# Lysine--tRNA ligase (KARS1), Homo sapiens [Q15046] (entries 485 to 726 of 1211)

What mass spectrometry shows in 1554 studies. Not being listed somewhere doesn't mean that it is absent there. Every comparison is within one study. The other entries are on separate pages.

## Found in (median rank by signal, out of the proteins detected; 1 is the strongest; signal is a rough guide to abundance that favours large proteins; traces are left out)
Merkel cell carcinoma xenograft tumor (Homo sapiens with Mus musculus) [rank 1000 of 11000 (1 study)]
HMEC-1 cells [rank 570 of 3300 (1 study)]
bone marrow reticulocytes [rank 410 of 1700 (1 study)]
SK-N-SH cells [rank 570 of 3300 (1 study)]
QBI-293 cells [rank 830 of 7000 (1 study)]
neural progenitor cells [rank 760 of 5700 (5 studies, 300 to 800)]
sperm [rank 510 of 2600 (9 studies, middle half 420 to 660)]
osteoblasts [rank 840 of 7100 (1 study)]
CFPAC-1 cells [rank 470 of 2200 (2 studies, 440 to 500)]
colorectal tumor [rank 640 of 4000 (5 studies, 500 to 1300)]
iPS cells [rank 580 of 3400 (5 studies, 490 to 680)]
SGBS preadipocytes [rank 520 of 2600 (1 study)]
conventional CD4+ T cells [rank 550 of 3000 (1 study)]
induced neurons [rank 780 of 5900 (5 studies, 320 to 1200)]
ileum [rank 610 of 3500 (1 study)]
craniopharyngioma [rank 620 of 3600 (1 study)]
Caki-2 cells [rank 590 of 3300 (1 study)]
granulosa cells [rank 650 of 4000 (4 studies, 410 to 1100)]
Huh7 cells (Homo sapiens with Zika virus) [rank 440 of 1800 (1 study)]
HEL cells [rank 760 of 5500 (1 study)]
skin tumor [rank 830 of 6500 (1 study)]
BEAS-2B cells [rank 520 of 2500 (3 studies, 330 to 640)]
hESC-derived organoids [rank 880 of 7200 (1 study)]
bone marrow stromal cells [rank 550 of 2800 (2 studies, 500 to 610)]
kidney endothelial cells [rank 960 of 8500 (1 study)]
regulatory T cells [rank 580 of 3100 (1 study)]
prefrontal cortex [rank 960 of 8500 (1 study)]
iPSC-derived cardioids [rank 710 of 4600 (1 study)]
breast [rank 680 of 4200 (4 studies, 560 to 1400)]
umbilical cord blood [rank 490 of 2200 (1 study)]
thymus [rank 580 of 3100 (1 study)]
KCNR cells [rank 980 of 8700 (1 study)]
hepatic stellate cells [rank 840 of 6400 (1 study)]
gingival fibroblasts (Homo sapiens with Human alphaherpesvirus 1) [rank 760 of 5200 (1 study)]
dental pulp stem cells [rank 690 of 4400 (1 study)]
blastocyst [rank 800 of 5800 (1 study)]
VCaP cells [rank 840 of 6300 (2 studies, 360 to 1300)]
HGEK-16 gingival keratinocytes (Homo sapiens with Aggregatibacter actinomycetemcomitans) [rank 610 of 3300 (1 study)]
glioblastoma cells [rank 640 of 3600 (5 studies, 240 to 890)]
Panc-1 cells [rank 770 of 5300 (7 studies, 430 to 1000)]
nasal epithelium ALI culture [rank 700 of 4300 (1 study)]
neuroepithelial stem cells [rank 600 of 3200 (1 study)]
A1847 cells [rank 700 of 4400 (1 study)]
ovarian carcinoma [rank 710 of 4400 (1 study)]
lung endothelial cells [rank 990 of 8500 (1 study)]
liver endothelial cells [rank 990 of 8400 (1 study)]
KURAMOCHI cells [rank 770 of 5100 (1 study)]
kidney tubulointerstitium [rank 890 of 6800 (1 study)]
N/TERT-1 keratinocytes [rank 890 of 6900 (1 study)]
neural stem cell spheroids [rank 560 of 2600 (1 study)]
mammary xenograft tumor (Homo sapiens with Mus musculus) [rank 970 of 8100 (1 study)]
right atrium [rank 780 of 5200 (2 studies, 700 to 870)]
MM.1S cells [rank 810 of 5600 (8 studies, middle half 650 to 870)]
CD4+ T cells [rank 780 of 5200 (4 studies, 440 to 1200)]
SK-N-BE(2)-C cells [rank 740 of 4700 (1 study)]
cartilage chondrocytes [rank 600 of 3100 (1 study)]
bone marrow mesenchymal progenitor cells [rank 640 of 3500 (1 study)]
bone marrow leukemic blasts [rank 510 of 2200 (1 study)]
CD8+ T cells [rank 530 of 2400 (4 studies, 470 to 880)]
monocyte-derived macrophages [rank 680 of 3900 (10 studies, middle half 450 to 830)]
Huh7 cells (Homo sapiens with Poliovirus) [rank 460 of 1800 (1 study)]
hepatic progenitor cells [rank 640 of 3400 (1 study)]
blood outgrowth endothelial cells [rank 1000 of 8300 (1 study)]
NCI-H929 cells [rank 1000 of 8500 (1 study)]
medulloblastoma [rank 960 of 7700 (2 studies, 740 to 1200)]
iPSC-derived astrocytes [rank 910 of 6800 (4 studies, 720 to 1200)]
upper respiratory tract swabs (Homo sapiens with Severe acute respiratory syndrome coronavirus 2) [rank 380 of 1200 (1 study)]
colon organoids [rank 640 of 3300 (3 studies, 340 to 850)]
gastric tumor tissue [rank 430 of 1500 (1 study)]
H1944 cells [rank 570 of 2700 (1 study)]
LS174T cells [rank 760 of 4700 (2 studies, 520 to 1000)]
UPMM2 cells [rank 610 of 3000 (1 study)]
lung tumor [rank 770 of 4700 (5 studies, 510 to 1300)]
monocytes (Homo sapiens with Zika virus) [rank 600 of 2800 (1 study)]
HFF-1 cells [rank 770 of 4700 (4 studies, 520 to 1100)]
KGN cells [rank 720 of 4100 (3 studies, 530 to 1100)]
CD8+ T cell clones [rank 600 of 2800 (1 study)]
oral squamous cell carcinoma [rank 760 of 4600 (1 study)]
HFFF-TERT fibroblasts (Homo sapiens with human cytomegalovirus) [rank 850 of 5800 (1 study)]
hepatocyte-like cells [rank 640 of 3300 (1 study)]
K029A cells [rank 920 of 6600 (1 study)]
CHLA-266 cells [rank 590 of 2700 (1 study)]
MFM223 and MDA-MB-231 cells [rank 940 of 6900 (1 study)]
dentate gyrus [rank 790 of 4900 (1 study)]
iPSC-derived cortical neurons [rank 840 of 5500 (2 studies, 550 to 1100)]
iPSC-derived midbrain progenitor cells [rank 930 of 6700 (1 study)]
C3A cells [rank 670 of 3400 (1 study)]
Expi293F cells [rank 660 of 3400 (1 study)]
CaOV3 cells [rank 810 of 5000 (1 study)]
HFF-1 cells (Homo sapiens with Monkeypox virus) [rank 630 of 3000 (1 study)]
prostate cancer cells [rank 960 of 7100 (3 studies, 510 to 1000)]
skin fibroblasts [rank 720 of 3900 (10 studies, middle half 500 to 980)]
microglia [rank 980 of 7200 (1 study)]
synovial fibroblasts [rank 890 of 6000 (1 study)]
H292 cells [rank 470 of 1700 (1 study)]
RT-112 cells [rank 590 of 2600 (2 studies, 320 to 850)]
OVCAR-3 cells [rank 990 of 7300 (3 studies, 620 to 1300)]
small airway [rank 600 of 2600 (1 study)]
pelvis [rank 860 of 5400 (1 study)]
cardiac endothelial cells [rank 1100 of 8400 (1 study)]
colon mucosa [rank 720 of 3700 (4 studies, 590 to 800)]
NUGC cells [rank 560 of 2200 (1 study)]
pancreatic ductal adenocarcinoma cells [rank 450 of 1400 (1 study)]
skin organoid epidermis [rank 990 of 7100 (1 study)]
bone marrow mesenchymal stromal cells [rank 820 of 4800 (2 studies, 730 to 910)]
HSC-6 cells [rank 670 of 3200 (1 study)]
Flp-In T-REx 293 cells [rank 1100 of 8300 (1 study)]
differentiated neurons [rank 670 of 3200 (1 study)]
EBC-1 cells [rank 840 of 5000 (2 studies, 740 to 930)]
articular chondrocytes [rank 1000 of 7200 (1 study)]
OSU-CLL cells [rank 350 of 840 (1 study)]
coronary artery smooth muscle cells [rank 720 of 3600 (2 studies, 690 to 750)]
epidermis of skin equivalent [rank 730 of 3700 (1 study)]
prostate cancer organoids [rank 1000 of 7100 (1 study)]
macrophages [rank 720 of 3600 (2 studies, 690 to 760)]
colon goblet cells [rank 990 of 6800 (1 study)]
pancreatic stroma [rank 540 of 2000 (1 study)]
induced hepatocytes [rank 930 of 5900 (1 study)]
peripheral blood leukocytes [rank 770 of 4100 (1 study)]
myoblasts [rank 630 of 2700 (2 studies, 500 to 750)]
brain organoids (Homo sapiens with Oropouche virus) [rank 880 of 5200 (1 study)]
QH cells [rank 720 of 3500 (1 study)]
head and neck squamous cell carcinoma tumor [rank 1200 of 9200 (1 study)]
intestine [rank 620 of 2600 (1 study)]
peripheral blood mononuclear cells [rank 950 of 5900 (5 studies, 520 to 1300)]
iPSC-derived cardiomyocytes [rank 840 of 4600 (8 studies, middle half 640 to 880)]
foreskin fibroblasts [rank 670 of 3000 (3 studies, 620 to 980)]
NCI-H660 cells [rank 1200 of 9500 (1 study)]
C-33 A cells [rank 460 of 1400 (1 study)]
Huh7 cells (Homo sapiens with Dengue virus) [rank 530 of 1800 (1 study)]
dermal fibroblasts [rank 910 of 5300 (10 studies, middle half 600 to 1100)]
monocyte-derived dendritic cells [rank 570 of 2100 (1 study)]
myotubes [rank 630 of 2500 (3 studies, 530 to 1300)]
colon [rank 820 of 4300 (9 studies, middle half 630 to 1100)]
ascending colon [rank 600 of 2300 (1 study)]
pancreatic cancer cells [rank 990 of 6300 (3 studies, 370 to 1200)]
intermediate monocytes [rank 810 of 4100 (1 study)]
pancreatic tumor [rank 900 of 5100 (4 studies, 560 to 990)]
cortical plate [rank 640 of 2600 (1 study)]
786-O cells [rank 510 of 1600 (3 studies, 230 to 680)]
myospheres [rank 640 of 2500 (1 study)]
HEK293T cells (Homo sapiens with Human immunodeficiency virus 1) [rank 360 of 800 (1 study)]
left atrium [rank 940 of 5300 (1 study)]
Purkinje cells [rank 750 of 3400 (1 study)]
cultured breast cell line [rank 1100 of 6900 (1 study)]
3D bone model [rank 750 of 3300 (1 study)]
vertebra [rank 990 of 5700 (1 study)]
myoblasts (Homo sapiens with Zika virus) [rank 750 of 3300 (1 study)]
Tig120 fibroblasts [rank 780 of 3500 (1 study)]
RD cells (Homo sapiens with Enterovirus A71) [rank 670 of 2600 (1 study)]
pancreatic ductal adenocarcinoma xenograft (Homo sapiens with Mus musculus) [rank 700 of 2800 (1 study)]
breast tumor [rank 800 of 3700 (8 studies, middle half 740 to 1000)]
frontal lobe [rank 720 of 3000 (1 study)]
bile duct [rank 910 of 4600 (1 study)]
breast cell lines [rank 650 of 2300 (1 study)]
SaOS-2 cells [rank 980 of 5400 (2 studies, 340 to 1600)]
skeletal muscle myotubes [rank 790 of 3400 (2 studies, 390 to 1200)]
medulloblastoma tumor [rank 1200 of 8300 (1 study)]
HSMM-C3 cells [rank 870 of 4100 (1 study)]
HK-2 cells [rank 920 of 4600 (2 studies, 830 to 1000)]
iPSC-derived dopaminergic neurons [rank 1300 of 8800 (1 study)]
MDA-MB-435 cells [rank 620 of 2000 (1 study)]
WI-38 cells [rank 690 of 2500 (1 study)]
Huh7 xenograft tumor (Homo sapiens with Mus musculus) [rank 920 of 4400 (1 study)]
intestinal organoid monolayers (Homo sapiens with microbial community) [rank 1100 of 6300 (1 study)]
reticulocytes [rank 480 of 1200 (1 study)]
liver spheroids [rank 1100 of 5900 (1 study)]
chronic lymphocytic leukemia cells [rank 860 of 3800 (3 studies, 460 to 1100)]
hCMEC/D3 cells [rank 1000 of 5500 (2 studies, 920 to 1200)]
monocytes [rank 760 of 2900 (4 studies, 600 to 1100)]
pelvis bone marrow [rank 1000 of 5500 (1 study)]
muscle-tendon tissue [rank 770 of 3000 (1 study)]
transplanted colon organoids [rank 970 of 4700 (1 study)]
liver [rank 970 of 4700 (21 studies, middle half 820 to 1200)]
RH36 cells [rank 930 of 4300 (1 study)]
glioblastoma tumor [rank 800 of 3100 (1 study)]
esophagus [rank 750 of 2800 (6 studies, 510 to 1100)]
colorectal adenoma [rank 1000 of 5200 (2 studies, 720 to 1400)]
kidney tubules [rank 1000 of 5000 (1 study)]
nasal secretions [rank 540 of 1400 (1 study)]
adipocytes [rank 880 of 3700 (2 studies, 510 to 1300)]
pancreatic duct-like organoids [rank 940 of 4200 (1 study)]
carotid atherosclerotic plaque [rank 970 of 4400 (1 study)]
prostate tumor xenograft [rank 560 of 1500 (1 study)]
endometrium [rank 920 of 4000 (1 study)]
cardiac fibroblasts [rank 830 of 3200 (2 studies, 560 to 1100)]
primary hepatocytes [rank 1000 of 4900 (3 studies, 930 to 1100)]
liver microtissues [rank 530 of 1300 (1 study)]
SNU-387 cells [rank 1200 of 6300 (2 studies, 1000 to 1300)]
brown adipocytes [rank 810 of 3100 (1 study)]
vertebra bone marrow [rank 1100 of 5400 (1 study)]
olfactory mucosa [rank 850 of 3300 (1 study)]
podocytes [rank 760 of 2700 (2 studies, 540 to 980)]
tonsil [rank 890 of 3600 (2 studies, 620 to 1200)]
left ventricle [rank 1100 of 5000 (5 studies, 890 to 2200)]
stratum corneum [rank 880 of 3500 (1 study)]
COR-L24 cells [rank 1400 of 8500 (1 study)]
iPSC-derived microglia [rank 1000 of 4800 (4 studies, 630 to 1100)]
lung adenocarcinoma cells [rank 1300 of 7100 (2 studies, 1100 to 1500)]
gastric tumor tissue immune cells [rank 610 of 1600 (1 study)]
circulating osteoprogenitor cells [rank 820 of 2900 (1 study)]
epidermis [rank 690 of 2100 (4 studies, 480 to 1200)]
tear fluid and conjunctival cells [rank 510 of 1100 (1 study)]
low-density neutrophils [rank 870 of 3200 (1 study)]
lung [rank 900 of 3400 (9 studies, middle half 710 to 1000)]
HCT-15 cells [rank 1200 of 5900 (2 studies, 400 to 2000)]
skin [rank 910 of 3400 (10 studies, middle half 680 to 1100)]
LX-2 cells [rank 1300 of 7300 (2 studies, 1300 to 1400)]
medulla oblongata [rank 840 of 2900 (1 study)]
thyroid gland [rank 980 of 4000 (3 studies, 310 to 1100)]
ventricular zone [rank 800 of 2600 (1 study)]
jejunal enteroids [rank 1300 of 6700 (1 study)]
premotor cortex [rank 960 of 3700 (1 study)]
skull [rank 1000 of 4200 (2 studies, 810 to 1200)]
HEK293A cells [rank 1000 of 4400 (1 study)]
HFE cells [rank 650 of 1700 (1 study)]
adipose tissue mast cells [rank 860 of 3000 (1 study)]
kidney organoids [rank 980 of 3800 (2 studies, 900 to 1100)]
glioblastoma stem cells [rank 860 of 2900 (2 studies, 810 to 910)]
skin mast cells [rank 860 of 2900 (1 study)]
brainstem organoids [rank 880 of 3000 (1 study)]
Huh-7 Lunet cells [rank 830 of 2700 (1 study)]
iris [rank 840 of 2800 (1 study)]
type 2 skeletal muscle fibers [rank 700 of 1900 (1 study)]
MKN45 cells [rank 800 of 2400 (1 study)]
kidney cortex [rank 1100 of 4600 (2 studies, 980 to 1200)]
CuFi-5 cells [rank 990 of 3700 (1 study)]
endometrial stromal cells [rank 580 of 1300 (1 study)]
cultured adipocytes [rank 1300 of 6000 (1 study)]
esophageal epithelium [rank 820 of 2500 (1 study)]
oocytes [rank 720 of 1900 (1 study)]
LGG275 astrocytoma cells [rank 1200 of 5300 (1 study)]
adipose-derived stem cells [rank 920 of 3100 (1 study)]
iPSC-derived neural stem cells (Homo sapiens with Dengue virus) [rank 640 of 1500 (1 study)]
iPSC-derived neural stem cells [rank 640 of 1500 (1 study)]
2-cell embryo [rank 1300 of 6100 (1 study)]
kidney [rank 1000 of 3600 (6 studies, 830 to 1400)]
iPSC-derived macrophages [rank 1200 of 4500 (4 studies, 710 to 1500)]
prostate [rank 1200 of 4700 (2 studies, 920 to 1400)]
stem cell-derived islets [rank 1200 of 4700 (1 study)]
OMM2.5 cells [rank 1000 of 3400 (1 study)]
thoracic aorta [rank 1400 of 6800 (1 study)]